PP_2936 – ABC transporter, ATP-binding protein, Pseudomonas putida

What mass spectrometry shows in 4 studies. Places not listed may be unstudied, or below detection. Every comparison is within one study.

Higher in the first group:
• acetate-evolved clone vs parental strain, both grown in 100 mM acetate, in genome-reduced Pseudomonas putida KT2440 SEM1.4 cells grown on acetate minimal medium: 3.7x (n=4)
• gacA E197K and fabB L77P double mutant vs parental strain, both grown in 100 mM acetate, in genome-reduced Pseudomonas putida KT2440 SEM1.4 cells grown on acetate minimal medium: 3x (n=4)

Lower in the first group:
• evolved strain LSM1 vs parental strain JE3692, both in high sugar mixture medium, in cells of engineered Pseudomonas putida KT2440 strains: 3.7x (n=4)
• 2 g/L isoprenol vs glucose, in Pseudomonas putida KT2440 wild-type cells carrying plasmid pTE518: 3.1x (n=2)
• 48 h vs 8 h in deepwell plates, in Pseudomonas putida KT2440 engineered strain 2595: 2.9x (n=3)
• 24 h vs 8 h in tubes, in Pseudomonas putida KT2440 engineered strain 2595: 4.1x (n=3)
• CRISPRi of PP_0812, PP_0815 vs control strain, in Pseudomonas putida KT2440 isoprenol-producing CRISPRi strains: 2x (n=3)
• CRISPRi of PP_0813, PP_0814 vs control strain, in Pseudomonas putida KT2440 isoprenol-producing CRISPRi strains: 1.8x (n=3)
• CRISPRi of PP_0813, PP_0815, PP_1317 vs control strain, in Pseudomonas putida KT2440 isoprenol-producing CRISPRi strains: 2.1x (n=3)